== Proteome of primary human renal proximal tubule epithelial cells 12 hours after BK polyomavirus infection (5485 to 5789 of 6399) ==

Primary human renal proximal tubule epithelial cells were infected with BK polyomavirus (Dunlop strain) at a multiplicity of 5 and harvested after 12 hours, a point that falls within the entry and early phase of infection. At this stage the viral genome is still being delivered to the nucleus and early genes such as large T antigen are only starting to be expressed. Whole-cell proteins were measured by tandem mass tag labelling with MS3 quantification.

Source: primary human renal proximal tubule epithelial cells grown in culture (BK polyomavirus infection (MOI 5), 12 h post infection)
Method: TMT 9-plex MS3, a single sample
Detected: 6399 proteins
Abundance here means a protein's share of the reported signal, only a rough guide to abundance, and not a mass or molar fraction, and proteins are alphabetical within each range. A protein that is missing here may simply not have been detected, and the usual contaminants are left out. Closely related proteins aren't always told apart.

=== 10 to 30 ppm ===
Costars family protein ABRACL (ABRACL)
Actin-related protein 8 (ACTR8)
Adhesion G-protein coupled receptor G6 (ADGRG6)
AFG1-like ATPase (AFG1L)
Allograft inflammatory factor 1-like (AIF1L)
Ferroptosis suppressor protein 1 (AIFM2)
Aldo-keto reductase family 7 member A3 (AKR7A3)
AKT-interacting protein (AKTIP)
Aldehyde dehydrogenase family 3 member B1 (ALDH3B1)
Dol-P-Man:Man(5)GlcNAc(2)-PP-Dol alpha-1,3-mannosyltransferase (ALG3)
Alpha-protein kinase 2 (ALPK2)
N-acetylglucosamine-6-phosphate deacetylase (AMDHD2)
Ankyrin repeat and IBR domain-containing protein 1 (ANKIB1)
Ankyrin repeat domain-containing protein 11 (ANKRD11)
Ankyrin repeat and SAM domain-containing protein 6 (ANKS6)
AP-2 complex subunit sigma (AP2S1)
Amyloid-beta A4 precursor protein-binding family A member 3 (APBA3)
ADP-ribosylation factor-like protein 4D (ARL4D)
Protein ARV1 (ARV1)
Autophagy-related protein 9A (ATG9A)
Renin receptor (ATP6AP2)
Small ribosomal subunit protein mS38 (AURKAIP1)
BBSome complex member BBS7 (BBS7)
Cholinesterase (BCHE)
DNA excision repair protein ERCC-5 (BIVM-ERCC5)
Bridge-like lipid transfer protein family member 2 (BLTP2)
Uncharacterized bromodomain-containing protein 10 (BRD10)
Transcription factor IIIB 90 kDa subunit (BRF1)
F-box/WD repeat-containing protein 1A (BTRC)
BUD13 homolog (BUD13)
Uncharacterized protein C14orf119 (C14orf119)
UPF0688 protein C1orf174 (C1orf174)
Complement C4-B (C4B)
Calpain-15 (CAPN15)
Caprin-2 (CAPRIN2)
Caspase recruitment domain-containing protein 10 (CARD10)
Coiled-coil domain-containing protein 32 (CCDC32)
Thyroid transcription factor 1-associated protein 26 (CCDC59)
Cyclin-Y-like protein 1 (CCNYL1)
Serine-rich coiled-coil domain-containing protein 2 (CCSER2)
Complement decay-accelerating factor (CD55)
CD81 antigen (CD81)
Cyclin-dependent kinase 19 (CDK19)
Cyclin-dependent kinase 2 (CDK2)
Cerebellar degeneration-related protein 2 (CDR2)
CCAAT/enhancer-binding protein beta (CEBPB)
Centromere-associated protein E (CENPE)
Centrosomal protein of 44 kDa (CEP44)
Ceramide synthase 2 (CERS2)
Glutathione-specific gamma-glutamylcyclotransferase 2 (CHAC2)
Chromodomain-helicase-DNA-binding protein 8 (CHD8)
Chondroitin sulfate synthase 1 (CHSY1)
H(+)/Cl(-) exchange transporter 6 (CLCN6)
C-type lectin domain family 18 member A (CLEC18A)
Dual specificity protein kinase CLK1 (CLK1)
CCR4-NOT transcription complex subunit 6-like (CNOT6L)
Cytochrome c oxidase assembly factor 4 homolog, mitochondrial (COA4)
Catechol O-methyltransferase domain-containing protein 1 (COMTD1)
COP9 signalosome complex subunit 7a (COPS7A)
Cytoplasmic polyadenylation element-binding protein 4 (CPEB4)
Carnitine O-palmitoyltransferase 1, liver isoform (CPT1A)
Ciliary rootlet coiled-coil protein 2 (CROCC2)
CTD small phosphatase-like protein (CTDSPL)
CXXC-type zinc finger protein 1 (CXXC1)
Plasma membrane ascorbate-dependent reductase CYBRD1 (CYBRD1)
CYFIP-related Rac1 interactor A (CYRIA)
Decorin (DCN)
DENN domain-containing protein 2B (DENND2B)
Protein DENND6A (DENND6A)
Protein DGCR6L (DGCR6L)
Rho GTPase-activating protein 7 (DLC1)
DmX-like protein 2 (DMXL2)
Auxilin (DNAJC6)
Dedicator of cytokinesis protein 4 (DOCK4)
Dedicator of cytokinesis protein 8 (DOCK8)
Dipeptidyl peptidase 8 (DPP8)
Dihydropyrimidinase (DPYS)
Protein Dr1 (DR1)
Kinetochore-associated protein DSN1 homolog (DSN1)
tRNA-uridine aminocarboxypropyltransferase 1 (DTWD1)
tRNA-dihydrouridine(16/17) synthase [NAD(P)(+)]-like (DUS1L)
Segment polarity protein dishevelled homolog DVL-3 (DVL3)
Dual specificity tyrosine-phosphorylation-regulated kinase 1A (DYRK1A)
Transcription factor E2F4 (E2F4)
Polycomb protein EED (EED)
Eukaryotic elongation factor 2 kinase (EEF2K)
RNA polymerase II elongation factor ELL (ELL)
Elongator complex protein 5 (ELP5)
Ecto-NOX disulfide-thiol exchanger 1 (ENOX1)
Ephrin type-A receptor 4 (EPHA4)
Splicing factor ESS-2 homolog (ESS2)
Protein FAM219A (FAM219A)
Fanconi anemia group D2 protein (FANCD2)
Fibrillin-2 (FBN2)
F-box/LRR-repeat protein 4 (FBXL4)
FGFR1 oncogene partner 2 (FGFR1OP2)
FAD synthase (FLAD1)
Forkhead box protein K2 (FOXK2)
Tyrosine-protein kinase FRK (FRK)
Follistatin-related protein 1 (FSTL1)
Furin (FURIN)
Gem-associated protein 2 (GEMIN2)
ADP-ribosylation factor-binding protein GGA3 (GGA3)
Gametogenetin-binding protein 2 (GGNBP2)
mRNA export factor GLE1 (GLE1)
GPALPP motifs-containing protein 1 (GPALPP1)
GRAM domain-containing protein 2B (GRAMD2B)
Growth factor receptor-bound protein 7 (GRB7)
Beta-adrenergic receptor kinase 1 (GRK2)
G protein-coupled receptor kinase 6 (GRK6)
Guanylate cyclase soluble subunit alpha-1 (GUCY1A1)
HAUS augmin-like complex subunit 2 (HAUS2)
Haloacid dehalogenase-like hydrolase domain-containing protein 3 (HDHD3)
Protein Hikeshi (HIKESHI)
Protein HIRA (HIRA)
HLA class II histocompatibility antigen, DRB1 beta chain (HLA-DRB1)
Hyccin (HYCC1)
Putative hydroxypyruvate isomerase (HYI)
Antiviral innate immune response effector IFIT1 (IFIT1)
Inhibitor of growth protein 2 (ING2)
Inositol polyphosphate 1-phosphatase (INPP1)
Inositol polyphosphate-4-phosphatase type I A (INPP4A)
Inositol polyphosphate multikinase (IPMK)
Ubiquitin-like protein ISG15 (ISG15)
Inter-alpha-trypsin inhibitor heavy chain H5 (ITIH5)
Inositol-tetrakisphosphate 1-kinase (ITPK1)
Histone acetyltransferase KAT7 (KAT7)
BTB/POZ domain-containing protein KCTD21 (KCTD21)
Lysine-specific demethylase 5D (KDM5D)
Protein KHNYN (KHNYN)
Kinesin-like protein KIF15 (KIF15)
Kinesin-like protein KIF20B (KIF20B)
Kelch-like protein 36 (KLHL36)
Killer cell lectin-like receptor subfamily G member 2 (KLRG2)
Kynurenine 3-monooxygenase (KMO)
Kinetochore-associated protein 1 (KNTC1)
GTPase KRas (KRAS)
Protein KTI12 homolog (KTI12)
Ligand-dependent corepressor (LCOR)
LIM domain kinase 2 (LIMK2)
Lipase maturation factor 2 (LMF2)
Leucine-rich repeat-containing protein 1 (LRRC1)
U6 snRNA-associated Sm-like protein LSm8 (LSM8)
MAD2L1-binding protein (MAD2L1BP)
Mitogen-activated protein kinase kinase kinase 20 (MAP3K20)
N6-Methyl-AMP deaminase (MAPDA)
Microtubule-associated serine/threonine-protein kinase 2 (MAST2)
Acyl-coenzyme A thioesterase MBLAC2 (MBLAC2)
Mapk-regulated corepressor-interacting protein 1 (MCRIP1)
MAPK regulated corepressor interacting protein 2 (MCRIP2)
MyoD family inhibitor domain-containing protein (MDFIC)
Mediator of RNA polymerase II transcription subunit 30 (MED30)
Menin (MEN1)
Methionine aminopeptidase 1D, mitochondrial (METAP1D)
Migration and invasion enhancer 1 (MIEN1)
E3 ubiquitin-protein ligase makorin-2 (MKRN2)
Adenylyltransferase and sulfurtransferase MOCS3 (MOCS3)
MORC family CW-type zinc finger protein 3 (MORC3)
rRNA methyltransferase 1, mitochondrial (MRM1)
Large ribosomal subunit protein mL49 (MRPL49)
Protein MTSS 1 (MTSS1)
Myosin regulatory light polypeptide 9 (MYL9)
N-alpha-acetyltransferase 40 (NAA40)
N-alpha-acetyltransferase 80 (NAA80)
N-acylneuraminate-9-phosphatase (NANP)
Nucleosome assembly protein 1-like 5 (NAP1L5)
Beta-soluble NSF attachment protein (NAPB)
Condensin-2 complex subunit G2 (NCAPG2)
NADH dehydrogenase [ubiquinone] 1 beta subcomplex subunit 8, mitochondrial (NDUFB8)
NADH dehydrogenase [ubiquinone] 1 subunit C1, mitochondrial (NDUFC1)
Serine/threonine-protein kinase Nek8 (NEK8)
Nuclear envelope integral membrane protein 1 (NEMP1)
Nuclear factor 1 C-type (NFIC)
NHL repeat-containing protein 3 (NHLRC3)
Protein NPAT (NPAT)
Bile acid receptor (NR1H4)
Nuclear receptor subfamily 2 group C member 2 (NR2C2)
Bis(5'-nucleosyl)-tetraphosphatase [asymmetrical] (NUDT2)
Numb-like protein (NUMBL)
Centriole and centriolar satellite protein OFD1 (OFD1)
Prolyl 3-hydroxylase OGFOD1 (OGFOD1)
Oxysterol-binding protein-related protein 7 (OSBPL7)
Endoplasmic reticulum protein SC65 (P3H4)
Transmembrane prolyl 4-hydroxylase (P4HTM)
PAX-interacting protein 1 (PAXIP1)
Protein-L-isoaspartate O-methyltransferase domain-containing protein 1 (PCMTD1)
Retrotransposon-derived protein PEG10 (PEG10)
Membrane-associated progesterone receptor component 1 (PGRMC1)
Phosphatase and actin regulator 2 (PHACTR2)
E3 SUMO-protein ligase PIAS1 (PIAS1)
Phosphatidylinositol N-acetylglucosaminyltransferase subunit H (PIGH)
PIN2/TERF1-interacting telomerase inhibitor 1 (PINX1)
cAMP-dependent protein kinase inhibitor gamma (PKIG)
Polyisoprenoid diphosphate/phosphate phosphohydrolase PLPP6 (PLPP6)
Phospholipid scramblase 1 (PLSCR1)
Plexin-A2 (PLXNA2)
Phosphomevalonate kinase (PMVK)
Protein O-glucosyltransferase 3 (POGLUT3)
DNA-directed RNA polymerases I and III subunit RPAC1 (POLR1C)
DNA-directed RNA polymerase III subunit RPC10 (POLR3K)
Inositol hexakisphosphate and diphosphoinositol-pentakisphosphate kinase 1 (PPIP5K1)
Protein phosphatase 1H (PPM1H)
E3 ubiquitin-protein ligase PPP1R11 (PPP1R11)
Calcineurin subunit B type 1 (PPP3R1)
Protein regulator of cytokinesis 1 (PRC1)
Serine/threonine-protein kinase D1 (PRKD1)
Proteasome assembly chaperone 3 (PSMG3)
Proteasome assembly chaperone 4 (PSMG4)
Receptor-type tyrosine-protein phosphatase delta (PTPRD)
Rab-3A-interacting protein (RAB3IP)
Guanine nucleotide exchange factor MSS4 (RABIF)
Rap guanine nucleotide exchange factor 2 (RAPGEF2)
Rap guanine nucleotide exchange factor 3 (RAPGEF3)
Retinoblastoma-like protein 2 (RBL2)
Recombining binding protein suppressor of hairless (RBPJ)
Rabenosyn-5 (RBSN)
RNA 3'-terminal phosphate cyclase-like protein (RCL1)
REST corepressor 1 (RCOR1)
Retinol dehydrogenase 10 (RDH10)
Ras and Rab interactor 2 (RIN2)
E3 ubiquitin-protein ligase RNF113A (RNF113A)
RING finger protein 141 (RNF141)
E3 ubiquitin-protein ligase NRDP1 (RNF41)
Inactive tyrosine-protein kinase transmembrane receptor ROR1 (ROR1)
Active regulator of SIRT1 (RPS19BP1)
Pseudouridylate synthase RPUSD4, mitochondrial (RPUSD4)
Probable ribosome biogenesis protein RLP24 (RSL24D1)
Serine/Arginine-related protein 53 (RSRC1)
Arginine/serine-rich coiled-coil protein 2 (RSRC2)
RING1 and YY1-binding protein (RYBP)
Thialysine N-epsilon-acetyltransferase (SAT2)
Signal peptidase complex catalytic subunit SEC11C (SEC11C)
SEC14-like protein 1 (SEC14L1)
Selenoprotein F (SELENOF)
Sentrin-specific protease 3 (SENP3)
Sentrin-specific protease 6 (SENP6)
Serine incorporator 3 (SERINC3)
Small glutamine-rich tetratricopeptide repeat-containing protein beta (SGTB)
Protein Shroom4 (SHROOM4)
Signal-induced proliferation-associated 1-like protein 2 (SIPA1L2)
Histone RNA hairpin-binding protein (SLBP)
Solute carrier family 25 member 16 (SLC25A16)
Mitochondrial thiamine pyrophosphate carrier (SLC25A19)
Solute carrier family 2, facilitated glucose transporter member 3 (SLC2A3)
Solute carrier family 35 member E1 (SLC35E1)
Sodium-coupled neutral amino acid symporter 2 (SLC38A2)
Probable RNA polymerase II nuclear localization protein SLC7A6OS (SLC7A6OS)
Telomerase-binding protein EST1A (SMG6)
Small integral membrane protein 20 (SMIM20)
Sorting nexin-14 (SNX14)
Sorting nexin-15 (SNX15)
Son of sevenless homolog 1 (SOS1)
Transcription factor Sp3 (SP3)
Kinetochore protein Spc25 (SPC25)
Protein spire homolog 1 (SPIRE1)
Proto-oncogene tyrosine-protein kinase Src (SRC)
Signal recognition particle 19 kDa protein (SRP19)
CMP-N-acetylneuraminate-beta-galactosamide-alpha-2,3-sialyltransferase 1 (ST3GAL1)
Syntaxin-binding protein 5 (STXBP5)
Sin3 histone deacetylase corepressor complex component SDS3 (SUDS3)
Small ubiquitin-related modifier 1 (SUMO1)
Synaptotagmin-like protein 4 (SYTL4)
Transcription factor 7-like 2 (TCF7L2)
G/T mismatch-specific thymine DNA glycosylase (TDG)
Poly(A) RNA polymerase GLD2 (TENT2)
Tissue factor pathway inhibitor (TFPI)
Thrombospondin-3 (THBS3)
U6 snRNA (guanine-N(2))-methyltransferase THUMPD2 (THUMPD2)
Tight junction-associated protein 1 (TJAP1)
Transmembrane protein 132A (TMEM132A)
Tumor necrosis factor alpha-induced protein 8 (TNFAIP8)
Mitochondrial import receptor subunit TOM40B (TOMM40L)
DNA topoisomerase 2-binding protein 1 (TOPBP1)
EKC/KEOPS complex subunit TPRKB (TPRKB)
Pseudouridylate synthase TRUB2, mitochondrial (TRUB2)
TSC22 domain family protein 2 (TSC22D2)
Tetraspanin-8 (TSPAN8)
Thiosulfate sulfurtransferase/rhodanese-like domain-containing protein 2 (TSTD2)
Tetratricopeptide repeat protein 12 (TTC12)
Tetratricopeptide repeat protein 14 (TTC14)
Tetratricopeptide repeat protein 39A (TTC39A)
Tetratricopeptide repeat protein 39B (TTC39B)
Thioredoxin-like protein 4A (TXNL4A)
Uridine-cytidine kinase-like 1 (UCKL1)
2-hydroxyacylsphingosine 1-beta-galactosyltransferase (UGT8)
Up-regulator of cell proliferation (URGCP)
Upstream stimulatory factor 2 (USF2)
Ubiquitin carboxyl-terminal hydrolase 31 (USP31)
Vascular endothelial zinc finger 1 (VEZF1)
Vacuole membrane protein 1 (VMP1)
Intermembrane lipid transfer protein VPS13B (VPS13B)
Vacuolar protein sorting-associated protein 26B (VPS26B)
GATOR2 complex protein WDR24 (WDR24)
WAS/WASL-interacting protein family member 1 (WIPF1)
WD repeat domain phosphoinositide-interacting protein 1 (WIPI1)
NEDD4-like E3 ubiquitin-protein ligase WWP2 (WWP2)
Zinc finger and BTB domain-containing protein 1 (ZBTB1)
Zinc finger and BTB domain-containing protein 47 (ZBTB47)
Zinc finger CCHC domain-containing protein 9 (ZCCHC9)
Zinc finger protein 280C (ZNF280C)
Zinc finger protein 292 (ZNF292)
Zinc finger protein 384 (ZNF384)
Zinc finger protein 512B (ZNF512B)
Zinc finger protein 93 (ZNF93)
Zinc finger SWIM domain-containing protein 8 (ZSWIM8)